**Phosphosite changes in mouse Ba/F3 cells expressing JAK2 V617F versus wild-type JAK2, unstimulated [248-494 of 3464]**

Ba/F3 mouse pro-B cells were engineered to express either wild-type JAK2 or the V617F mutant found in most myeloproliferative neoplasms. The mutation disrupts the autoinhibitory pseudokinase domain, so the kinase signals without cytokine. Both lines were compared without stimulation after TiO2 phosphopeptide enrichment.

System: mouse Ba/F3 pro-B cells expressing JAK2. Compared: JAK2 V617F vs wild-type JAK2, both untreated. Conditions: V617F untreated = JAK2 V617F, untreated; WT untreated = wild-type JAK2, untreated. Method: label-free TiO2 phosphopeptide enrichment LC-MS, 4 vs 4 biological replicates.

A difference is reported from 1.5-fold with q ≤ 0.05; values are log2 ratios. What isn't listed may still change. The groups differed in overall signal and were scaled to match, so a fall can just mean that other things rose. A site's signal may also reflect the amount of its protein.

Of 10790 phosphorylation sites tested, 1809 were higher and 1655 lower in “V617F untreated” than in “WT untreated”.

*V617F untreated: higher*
symbol	residue	protein_id	description	log2_fold_change	consistent_replicates
Hdac1	S423	O09106	Histone deacetylase 1	+2.8	4/4
Tjp2	S267	Q9Z0U1	Tight junction protein 2	+2.8	4/4
Larp4b	S526	Q6A0A2	La-related protein 4B	+2.8	4/4
Akap13	S2530	E9Q394	A-kinase anchor protein 13	+2.8	3/3
Gsk3b	S9	Q9WV60	Glycogen synthase kinase-3 beta	+2.8	4/4
Atm	S1987	Q62388	Serine-protein kinase ATM	+2.8	4/4
Nfx1	S147	B1AY10	Transcriptional repressor NF-X1	+2.8	3/3
Shank3	S1634 and/or S1636 and/or S1638	Q4ACU6	SH3 and multiple ankyrin repeat domains protein 3	+2.8	4/4
Tspyl2	S652 and/or S655	Q7TQI8	Testis-specific Y-encoded-like protein 2	+2.8	4/4
Srrm2	S1577	Q8BTI8	Serine/arginine repetitive matrix protein 2	+2.7	4/4
Rasgrp2	S565	Q9QUG9	RAS guanyl-releasing protein 2	+2.7	4/4
Mettl16	S450	Q9CQG2	RNA N(6)-adenosine-methyltransferase METTL16	+2.7	4/4
Pom121	S417	Q8K3Z9	Nuclear envelope pore membrane protein POM 121	+2.7	4/4
Eif4ebp2	S65	P70445	Eukaryotic translation initiation factor 4E-binding protein 2	+2.7	4/4
Tex2	S269	Q6ZPJ0	Testis-expressed protein 2	+2.7	4/4
Hnrnpa1	S4	P49312	Heterogeneous nuclear ribonucleoprotein A1	+2.7	4/4
Srrm2	S909	Q8BTI8	Serine/arginine repetitive matrix protein 2	+2.7	3/3
Foxk1	T408	P42128	Forkhead box protein K1	+2.7	4/4
Mki67	S2255	E9PVX6	Proliferation marker protein Ki-67	+2.7	4/4
Shank3	S387	Q4ACU6	SH3 and multiple ankyrin repeat domains protein 3	+2.7	4/4
Arpp19	S104	P56212	cAMP-regulated phosphoprotein 19	+2.7	2/2
Eif4ebp2	T70	P70445	Eukaryotic translation initiation factor 4E-binding protein 2	+2.6	4/4
Kif4	S802	P33174	Chromosome-associated kinesin KIF4	+2.6	4/4
Gigyf2	S30	Q6Y7W8	GRB10-interacting GYF protein 2	+2.6	4/4
Skap2	S247	Q3UND0	Src kinase-associated phosphoprotein 2	+2.6	4/4
Gle1	S104	Q8R322	mRNA export factor GLE1	+2.6	3/3
Gigyf2	S26	Q6Y7W8	GRB10-interacting GYF protein 2	+2.6	4/4
Kif4	T800	P33174	Chromosome-associated kinesin KIF4	+2.6	4/4
Crtc2	S457	Q3U182	CREB-regulated transcription coactivator 2	+2.6	4/4
Ppip5k2	S498 and/or S499	Q6ZQB6	Inositol hexakisphosphate and diphosphoinositol-pentakisphosphate kinase 2	+2.6	3/3
Gigyf2	S19	Q6Y7W8	GRB10-interacting GYF protein 2	+2.6	4/4
Znf106	T1036	O88466	Zinc finger protein 106	+2.5	4/4
Rasgrp2	S554	Q9QUG9	RAS guanyl-releasing protein 2	+2.5	4/4
Zc3h11a	S741	Q6NZF1	Zinc finger CCCH domain-containing protein 11A	+2.5	4/4
Dek	S248	Q7TNV0	Protein DEK	+2.5	4/4
Crtc1	S421	Q68ED7	CREB-regulated transcription coactivator 1	+2.5	4/4
Map1b	S1775	P14873	Microtubule-associated protein 1B	+2.5	4/4
Ric1	T991	Q69ZJ7	Guanine nucleotide exchange factor subunit RIC1	+2.4	4/4
Pcyt1b	S346	Q811Q9	Choline-phosphate cytidylyltransferase B	+2.4	2/2
Sash3	T112	Q8K352	SAM and SH3 domain-containing protein 3	+2.4	4/4
Mcm3	S732	P25206	DNA replication licensing factor MCM3	+2.4	4/4
Pcyt1b	S315	Q811Q9	Choline-phosphate cytidylyltransferase B	+2.4	4/4
Lmnb1	S394	P14733	Lamin-B1	+2.4	4/4
Plekha7	S864	Q3UIL6	Pleckstrin homology domain-containing family A member 7	+2.4	4/4
Rps6kb2	S423	Q9Z1M4	Ribosomal protein S6 kinase beta-2	+2.4	4/4
Srrm2	S1683	Q8BTI8	Serine/arginine repetitive matrix protein 2	+2.4	4/4
Mcm6	S699	P97311	DNA replication licensing factor MCM6	+2.4	4/4
Rbm10	S50	Q99KG3-2	RNA-binding protein 10	+2.4	2/2
Rapgef1	S375	Q91ZZ2	CRK SH3-binding GNRP	+2.3	4/4
Cul4b	T106	A2A432	Cullin-4B	+2.3	4/4
Trim28	S26	Q62318	Transcription intermediary factor 1-beta	+2.3	4/4
Nup98	S612	Q6PFD9	Nuclear pore complex protein Nup98-Nup96	+2.3	4/4
Pex14	S252	Q9R0A0	Peroxisomal membrane protein PEX14	+2.3	4/4
Stmn1	S25	P54227	Stathmin	+2.3	4/4
Hmgn5	S376	Q9JL35	High mobility group nucleosome-binding domain-containing protein 5	+2.3	4/4
Mdc1	S721	Q5PSV9	Mediator of DNA damage checkpoint protein 1	+2.3	4/4
Arhgef40	S1485	Q3UPH7	Rho guanine nucleotide exchange factor 40	+2.3	4/4
Pcm1	S380	Q9R0L6	Pericentriolar material 1 protein	+2.3	3/3
Dnajc2	S49	P54103	DnaJ homolog subfamily C member 2	+2.3	4/4
Spout1	T370	Q3UHX9	28S rRNA (uridine-N(3))-methyltransferase	+2.3	4/4
Tpx2	S737	A2APB8	Targeting protein for Xklp2	+2.3	4/4

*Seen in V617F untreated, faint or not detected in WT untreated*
gene	site	accession	name	replicates_detected
Tmem184b	S388	Q8BG09	Transmembrane protein 184B	4/4
G3bp2	S225	P97379	Ras GTPase-activating protein-binding protein 2	4/4
Hemgn	S124	Q9ERZ0	Hemogen	4/4
Srrm2	S1518	Q8BTI8	Serine/arginine repetitive matrix protein 2	4/4
Ppp1r2	S123	Q9DCL8	Protein phosphatase inhibitor 2	4/4
Hnrnpa3	S367	Q8BG05	Heterogeneous nuclear ribonucleoprotein A3	4/4
Rhox5	S106	P52651	Homeobox protein Rhox5	4/4
Sos1	S1123	Q62245	Son of sevenless homolog 1	4/4
Phip	S911	Q8VDD9	PH-interacting protein	4/4
Kmt2a	S2934	P55200	Histone-lysine N-methyltransferase 2A	4/4
Ccdc117	S52	Q6PB51	Coiled-coil domain-containing protein 117	4/4
Epb4.1	S521	A2A842	Protein 4.1	4/4
Lemd2	S509	Q6DVA0	LEM domain-containing protein 2	4/4
Ncapd2	S1361 and/or S1362	Q8K2Z4	Condensin complex subunit 1	4/4
Caskin2	S699	Q8VHK1	Caskin-2	4/4
Caskin2	S696	Q8VHK1	Caskin-2	4/4
Ppp6r1	S738	Q7TSI3	Serine/threonine-protein phosphatase 6 regulatory subunit 1	4/4
Brwd1	T1853	Q921C3	Bromodomain and WD repeat-containing protein 1	4/4
Hnrnpc	S247	Q9Z204	Heterogeneous nuclear ribonucleoproteins C1/C2	4/4
Pih1d1	S12	Q9CQJ2	PIH1 domain-containing protein 1	4/4
Cux1	S1205	H3BLS0	Homeobox protein cut-like 1	4/4
Champ1	S105	Q8K327	Chromosome alignment-maintaining phosphoprotein 1	4/4
Map1a	S898	Q9QYR6	Microtubule-associated protein 1A	4/4
Map1a	T897	Q9QYR6	Microtubule-associated protein 1A	4/4
Riok2	S487	Q9CQS5	Serine/threonine-protein kinase RIO2	4/4
Rps6kc1	S548	Q8BLK9	Ribosomal protein S6 kinase delta-1	4/4
Tspyl2	S648	Q7TQI8	Testis-specific Y-encoded-like protein 2	4/4
Ctdspl2	S28	Q8BG15	CTD small phosphatase-like protein 2	4/4
Paf1	S394	Q8K2T8	RNA polymerase II-associated factor 1 homolog	4/4
Daxx	S736 and/or S738	O35613	Death domain-associated protein 6	4/4
Osbpl11	S179	Q8CI95	Oxysterol-binding protein-related protein 11	4/4
Numa1	S1973	E9Q7G0	Nuclear mitotic apparatus protein 1	4/4
Eif4b	S489	Q8BGD9	Eukaryotic translation initiation factor 4B	4/4
Itpkb	S200	B2RXC2	Kinase	4/4
Edc4	S849	Q3UJB9	Enhancer of mRNA-decapping protein 4	4/4
Shank3	S1577 and/or S1583	Q4ACU6	SH3 and multiple ankyrin repeat domains protein 3	4/4
Trappc12	S314	Q8K2L8	Trafficking protein particle complex subunit 12	4/4
Slc43a3	S259	A2AVZ9	Equilibrative nucleobase transporter 1	4/4
Spice1	S240	Q8C804	Spindle and centriole-associated protein 1	4/4
Zc3h13	S211	E9Q784	Zinc finger CCCH domain-containing protein 13	4/4
Prrc2a	T377	Q7TSC1	Protein PRRC2A	4/4
Tgs1	S336	Q923W1	Trimethylguanosine synthase	4/4
Pagr1a	S53	Q99L02	PAXIP1-associated glutamate-rich protein 1A	4/4
Rbm15	S51	Q0VBL3	RNA-binding protein 15	4/4
Gmpr2	S347	Q99L27	GMP reductase 2	4/4
Agps	S52	Q8C0I1	Alkyldihydroxyacetonephosphate synthase, peroxisomal	4/4
Numa1	T2054	E9Q7G0	Nuclear mitotic apparatus protein 1	4/4
U2surp	S930	Q6NV83	U2 snRNP-associated SURP motif-containing protein	4/4
Wbp11	S600	Q923D5	WW domain-binding protein 11	4/4
Shank3	S1126	Q4ACU6	SH3 and multiple ankyrin repeat domains protein 3	4/4
Slc9a1	S792	Q61165	Sodium/hydrogen exchanger 1	4/4
Phf2	S1057	Q9WTU0	Lysine-specific demethylase PHF2	4/4
Rpap1	S266	Q80TE0	RNA polymerase II-associated protein 1	4/4
Caprin1	S8	Q60865	Caprin-1	4/4
Wnk1	S2135	P83741	Serine/threonine-protein kinase WNK1	4/4
Adh5	S247	P28474	Alcohol dehydrogenase class-3	4/4
Tex264	S243	E9Q137	Testis-expressed protein 264 homolog	4/4
Akap11	S448	E9Q777	A kinase anchor protein 11	4/4
Prrc2c	S189	Q3TLH4	Protein PRRC2C	4/4
Ehmt2	S1240	Q9Z148	Histone-lysine N-methyltransferase EHMT2	4/4
Rsrc1	T8	Q9DBU6	Serine/Arginine-related protein 53	4/4
Nek7	S195	Q9ES74	Serine/threonine-protein kinase Nek7	4/4

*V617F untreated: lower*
gene	site	protein_id	description	log2_fold_change	consistent_replicates
Champ1	S108	Q8K327	Chromosome alignment-maintaining phosphoprotein 1	-2.7	3/3
Ikzf2	S433	P81183	Zinc finger protein Helios	-2.7	3/3
Zmynd8	S450	Q3UH28	Zinc finger, MYND-type containing 8	-2.6	4/4
Trpv2	S743	Q9WTR1	Transient receptor potential cation channel subfamily V member 2	-2.6	3/3
Cblb	S529	Q3TTA7	E3 ubiquitin-protein ligase CBL-B	-2.6	4/4
Map3k20	S690	Q9ESL4	Mitogen-activated protein kinase kinase kinase 20	-2.6	3/3
Cebpe	S188	Q6PZD9	CCAAT/enhancer-binding protein epsilon	-2.6	4/4
Lbr	S69	Q3U9G9	Delta(14)-sterol reductase LBR	-2.6	4/4
Uhrf2	S668	Q7TMI3	E3 ubiquitin-protein ligase UHRF2	-2.6	4/4
Ppp2r5e	S33	Q61151	Serine/threonine-protein phosphatase 2A 56 kDa regulatory subunit epsilon isoform	-2.6	4/4
Osbpl8	S328	B9EJ86	Oxysterol-binding protein-related protein 8	-2.5	4/4
Apobr	S520	Q8VBT6	Apolipoprotein B receptor	-2.5	3/3
Rps6	S82	P62754	Small ribosomal subunit protein eS6	-2.5	3/3
Zmynd8	S645	Q3UH28	Zinc finger, MYND-type containing 8	-2.5	4/4
Polr2a	S1847	P08775	DNA-directed RNA polymerase II subunit RPB1	-2.5	3/3
Bsg	S372	P18572	Basigin	-2.5	3/3
Spen	S1022	Q62504	Msx2-interacting protein	-2.4	3/3
Osbpl8	S331	B9EJ86	Oxysterol-binding protein-related protein 8	-2.4	4/4
Cir1	S425	Q9DA19	Corepressor interacting with RBPJ 1	-2.4	3/3
Ncbp3	S563	Q8BZR9	Nuclear cap-binding protein subunit 3	-2.4	4/4
Ddx17	S520	Q501J6	Probable ATP-dependent RNA helicase DDX17	-2.4	4/4
Papolg	S651	Q6PCL9	Poly(A) polymerase gamma	-2.4	4/4
Pex14	S273	Q9R0A0	Peroxisomal membrane protein PEX14	-2.4	3/3
Zc3h13	S1273	E9Q784	Zinc finger CCCH domain-containing protein 13	-2.4	4/4
Rbmx2	S227	Q8R0F5	RNA-binding motif protein, X-linked 2	-2.4	3/3
Cstf3	S691	Q99LI7	Cleavage stimulation factor subunit 3	-2.3	4/4
H1-3	S105	P43277	Histone H1.3	-2.3	3/3
Vps50	S494	Q8CI71	Syndetin	-2.3	4/4
Thrap3	S669	Q569Z6	Thyroid hormone receptor-associated protein 3	-2.3	3/3
Sipa1l1	S1087	Q8C0T5	Signal-induced proliferation-associated 1-like protein 1	-2.3	4/4
Frmd6	S544	Q8C0V9	FERM domain-containing protein 6	-2.3	3/3
Ripor2	S366	Q80U16	Rho family-interacting cell polarization regulator 2	-2.3	4/4
Rab44	S395	Q8CB87	Ras-related protein Rab-44	-2.3	4/4
Dtnb	T527	O70585	Dystrobrevin beta	-2.3	3/3
Dido1	S8	Q8C9B9	Death-inducer obliterator 1	-2.3	3/3
Hp1bp3	S74	Q3TEA8	Heterochromatin protein 1-binding protein 3	-2.3	2/2
Dtnb	S524	O70585	Dystrobrevin beta	-2.3	4/4
Znf800	S593	Q0VEE6	Zinc finger protein 800	-2.2	4/4
Sema6b	T792	O54951	Semaphorin-6B	-2.2	4/4
Arhgap6	S790	O54834	Rho GTPase-activating protein 6	-2.2	4/4
Znf513	S253	Q6PD29	Zinc finger protein 513	-2.2	2/2
Arglu1	S75	Q3UL36	Arginine and glutamate-rich protein 1	-2.2	4/4
Ctr9	S941	Q62018	RNA polymerase-associated protein CTR9 homolog	-2.2	3/3
Leo1	T189	Q5XJE5	RNA polymerase-associated protein LEO1	-2.2	4/4
Tjp2	S186	Q9Z0U1	Tight junction protein 2	-2.2	4/4
Csde1	S514	Q91W50	Cold shock domain-containing protein E1	-2.2	3/3
Obi1	S210	Q8K2Y0	ORC ubiquitin ligase 1	-2.2	3/3
Hmga1	S44	P17095	High mobility group protein HMG-I/HMG-Y	-2.2	4/4
Limk2	S293	O54785	LIM domain kinase 2	-2.2	4/4
Myo9b	S1949	Q9QY06	Unconventional myosin-IXb	-2.2	2/2
Glcci1	S139	Q8K3I9	Glucocorticoid-induced transcript 1 protein	-2.2	4/4
Gtf2f2	S248	Q8R0A0	General transcription factor IIF subunit 2	-2.2	4/4
Bms1	S660	Q6PGF5	BMS1 homolog, ribosome assembly protein (Yeast)	-2.2	3/3
Osbpl8	S71	B9EJ86	Oxysterol-binding protein-related protein 8	-2.2	2/2
Cblb	S521	Q3TTA7	E3 ubiquitin-protein ligase CBL-B	-2.2	4/4
Glcci1	S96	Q8K3I9	Glucocorticoid-induced transcript 1 protein	-2.2	3/3
Lpin1	S635	Q91ZP3	Phosphatidate phosphatase LPIN1	-2.2	2/2
Emg1	S16	O35130	Ribosomal RNA small subunit methyltransferase NEP1	-2.2	2/2
Zfpm1	S31	O35615	Zinc finger protein ZFPM1	-2.2	4/4
Srsf1	S234 and/or S238	Q6PDM2	Serine/arginine-rich splicing factor 1	-2.2	3/3
Clasp2	S547	Q8BRT1	CLIP-associating protein 2	-2.1	3/3
Cbx1	S89	P83917	Chromobox protein homolog 1	-2.1	3/3

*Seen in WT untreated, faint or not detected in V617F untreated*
gene	site	accession	protein_name	replicates_detected
Caprin1	S6	Q60865	Caprin-1	4/4
Mettl15	S358	Q9DCL4	12S rRNA N(4)-cytidine methyltransferase METTL15	4/4
Bclaf1	S500	Q8K019	Bcl-2-associated transcription factor 1	4/4
Ncor1	S509	Q60974	Nuclear receptor corepressor 1	4/4
Sltm	S550	Q8CH25	SAFB-like transcription modulator	4/4
Bclaf1	S758	Q8K019	Bcl-2-associated transcription factor 1	4/4
Srrm2	S1749	Q8BTI8	Serine/arginine repetitive matrix protein 2	4/4
Ess2	T422 and/or S424	O70279	Splicing factor ESS-2 homolog	4/4
Ccar1	S330	Q8CH18	Cell division cycle and apoptosis regulator protein 1	4/4
Mdm1	S556	Q9D067	Nuclear protein MDM1	4/4
Dcaf1	S254	Q80TR8	DDB1- and CUL4-associated factor 1	4/4
Kif1c	S1089	O35071	Kinesin-like protein KIF1C	4/4
Sh3kbp1	S553 and/or S555	Q8R550	SH3 domain-containing kinase-binding protein 1	4/4
Sin3a	S274	Q60520	Paired amphipathic helix protein Sin3a	4/4
Tln1	S2040	P26039	Talin-1	4/4
Nsd2	S437	Q8BVE8	Histone-lysine N-methyltransferase NSD2	4/4
Sobp	S313	Q0P5V2	Sine oculis-binding protein homolog	4/4
Cacnb2	T250	Q8CC27	Voltage-dependent L-type calcium channel subunit beta-2	4/4
Prr12	T571	E9PYL2	Proline-rich protein 12	4/4
Csnk1g1	S347	Q8BTH8	Casein kinase I isoform gamma-1	4/4
Lig1	S191	P37913	DNA ligase 1	4/4
Alkbh5	S375	Q3TSG4	RNA demethylase ALKBH5	4/4
Smg9	S53	Q9DB90	Nonsense-mediated mRNA decay factor SMG9	4/4
Spen	S852	Q62504	Msx2-interacting protein	4/4
Ankrd17	S2061	Q99NH0	Ankyrin repeat domain-containing protein 17	4/4
Ptch1	T1181 and/or S1183	Q61115	Protein patched homolog 1	4/4
Gtse1	S720	Q8R080	G2 and S phase-expressed protein 1	4/4
Sema4d	S856	O09126	Semaphorin-4D	4/4
Fndc11	S228	Q80WB0	Fibronectin type III domain-containing protein 11	4/4
Nktr	S862	P30415	NK-tumor recognition protein	4/4
Ankrd11	S838	E9Q4F7	Ankyrin repeat domain-containing protein 11	4/4
Sipa1l3	S1538	G3X9J0	Signal-induced proliferation-associated 1-like protein 3	4/4
Slc23a2	T647	Q9EPR4	Solute carrier family 23 member 2	4/4
Hirip3	S596 and/or S600	Q8BLH7	HIRA-interacting protein 3	4/4
Gorasp2	T222 and/or T225	Q99JX3	Golgi reassembly-stacking protein 2	4/4
Pdlim5	S111	Q8CI51	PDZ and LIM domain protein 5	4/4
Dtd1	S204	Q9DD18	D-aminoacyl-tRNA deacylase 1	4/4
Eif5b	S132	Q05D44	Eukaryotic translation initiation factor 5B	4/4
Rbm14	S627	Q8C2Q3	RNA-binding protein 14	4/4
Polr2a	S1845	P08775	DNA-directed RNA polymerase II subunit RPB1	4/4
Fbxo28	S344	Q8BIG4	F-box only protein 28	4/4
Prdm2	S638	A2A7B5	PR domain zinc finger protein 2	4/4
Pex1	S1210	Q5BL07	Peroxisomal ATPase PEX1	4/4
Spef1l	S209	Q3TNW9	Sperm flagellar 1 like	4/4
Rps6ka4	S771	Q9Z2B9	Ribosomal protein S6 kinase alpha-4	4/4
Kat6a	S1256	Q8BZ21	Histone acetyltransferase KAT6A	4/4
Kat6a	S1249	Q8BZ21	Histone acetyltransferase KAT6A	4/4
Gemin8	S181	Q8BHE1	Gem-associated protein 8	4/4
Dhrs13	S357	Q5SS80	Dehydrogenase/reductase SDR family member 13	4/4
Axin1	T480	O35625	Axin-1	4/4
Mbd2	S410	Q9Z2E1	Methyl-CpG-binding domain protein 2	4/4
Leo1	S230	Q5XJE5	RNA polymerase-associated protein LEO1	4/4
Hnrnpm	S396	Q9D0E1	Heterogeneous nuclear ribonucleoprotein M	4/4
Emg1	T25	O35130	Ribosomal RNA small subunit methyltransferase NEP1	4/4
Nsfl1c	S272	Q9CZ44	NSFL1 cofactor p47	4/4
Srrm2	S1473	Q8BTI8	Serine/arginine repetitive matrix protein 2	4/4
Plekhg3	S550	Q4VAC9	Pleckstrin homology domain-containing family G member 3	4/4
Ncoa3	S562	O09000	Nuclear receptor coactivator 3	4/4
Lyplal1	S238	Q3UFF7	Lysophospholipase-like protein 1	4/4
Ncl	T59	P09405	Nucleolin	4/4
Srek1	S486	Q8BZX4	Splicing regulatory glutamine/lysine-rich protein 1	4/4
Setd1a	T471 and/or S477	E9PYH6	Histone-lysine N-methyltransferase SETD1A	4/4